STR11 (Rhodanese-like domain-containing protein 11, chloroplastic), Arabidopsis thaliana

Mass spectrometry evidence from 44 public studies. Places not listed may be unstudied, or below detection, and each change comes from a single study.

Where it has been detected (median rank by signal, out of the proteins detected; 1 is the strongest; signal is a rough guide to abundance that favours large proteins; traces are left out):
- shoot; no. 1300 of 4400 (5 studies, 1100 to 3000)
- leaf; no. 990 of 2500 (9 studies, middle half 900 to 1100)
- seedling; no. 1300 of 3800 (15 studies, middle half 1100 to 1600)
- rosette; no. 1500 of 3800 (3 studies, 760 to 1800)
- whole plant; no. 1900 of 4600 (5 studies, 1200 to 3600)
- seed; no. 4000 of 7800 (1 study)

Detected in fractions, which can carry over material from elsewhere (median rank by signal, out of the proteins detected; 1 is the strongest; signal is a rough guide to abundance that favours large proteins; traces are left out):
- shoot, thylakoids; no. 220 of 2600 (1 study)
- leaf, thylakoid BN-PAGE band 1; no. 100 of 460 (1 study)
- leaf, thylakoid BN-PAGE band 2; no. 110 of 440 (1 study)
- leaf, thylakoid BN-PAGE band 3; no. 110 of 380 (1 study)
- leaf, thylakoid membranes; no. 180 of 1100 (3 studies, 120 to 290)

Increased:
- Arabidopsis thaliana cell suspension cultures | light-grown vs dark-grown | 2.2× (n=4)

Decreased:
- seeds of Arabidopsis thaliana accession Cvi-0 vs seeds of Arabidopsis thaliana accession Col-0 | Cvi-0 vs Col-0, imbibed seeds, polysomal fraction | 4.9× (n=3)
- seedlings of Arabidopsis thaliana Col-0 | gun1-101 clpc1 double mutant (20 days) vs wild type (11 days) | 1.5× (n=3)
- whole Arabidopsis thaliana plants | var1-1 mutant vs wild type, under cold stress at 12 °C | 2.8× (n=3)
- Arabidopsis thaliana Col-0 plants | nitrogen starvation vs control with nitrogen | 6.3× (n=4)
- Arabidopsis thaliana plants | nitrogen starvation vs control with nitrogen, in atg5 knockout | 4.5× (n=4)
- Arabidopsis thaliana plants | nitrogen starvation vs control with nitrogen, in atg7 knockout | 4.3× (n=4)
- Arabidopsis thaliana plants | carbon starvation vs control with carbon, in atg8 nine-gene mutant | 4.2× (n=4)
- Arabidopsis thaliana plants | nitrogen starvation vs control with nitrogen, in atg8 nine-gene mutant | 3.9× (n=4)

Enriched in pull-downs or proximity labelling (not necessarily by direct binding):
- anti-GFP pull-downs from three-week-old Arabidopsis thaliana plants | SWP73A-YFP pull-down vs YFP-only control | 2.2× (n=6)